Title: tRNA (Cytosine-5-)-methyltransferase NCL1 (NCU02511), Neurospora crassa [Q7SHV1]

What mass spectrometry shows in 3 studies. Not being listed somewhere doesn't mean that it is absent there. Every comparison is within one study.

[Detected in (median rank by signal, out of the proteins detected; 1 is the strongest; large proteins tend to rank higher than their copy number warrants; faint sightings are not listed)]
mycelium [#940 of 3600 (1 study)]
cultured cells [#980 of 3200 (2 studies, 570 to 1400)]
conidia [#1300 of 3600 (1 study)]